## High-fat diet versus chow: plasma fatty acids and bile acids in 129S1/SvImJ mice

129S1/SvImJ mice were fed a 60% fat diet from 7 to 11 weeks of age with placebo in their drinking water, or kept on standard chow. Fasting plasma was analysed by reversed-phase LC-MS in negative ion mode for free fatty acids, eicosanoids and bile acids.

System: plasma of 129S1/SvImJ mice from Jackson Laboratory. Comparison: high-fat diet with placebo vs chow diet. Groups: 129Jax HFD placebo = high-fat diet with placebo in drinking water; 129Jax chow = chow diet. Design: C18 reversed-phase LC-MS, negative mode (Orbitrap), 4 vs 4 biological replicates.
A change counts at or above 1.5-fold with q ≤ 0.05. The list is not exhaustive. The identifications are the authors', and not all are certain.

Of 31 compounds tested, 1 was higher and 1 lower in “129Jax HFD placebo” than in “129Jax chow”.

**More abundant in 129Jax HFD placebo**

| molecule | factor | same direction in |
| --- | --- | --- |
| Adrenic acid | 2.6-fold | 4/4 |

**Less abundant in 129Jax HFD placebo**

| compound | factor | same direction in |
| --- | --- | --- |
| EPA | 7.6-fold | 4/4 |

Eicosapentaenoic acid, an omega-3 fatty acid, falls sharply on the high-fat diet, while the omega-6 adrenic acid rises. This fits a shift from a chow diet that contains omega-3s to a lard-based diet. The chow mice received no drinking-water treatment.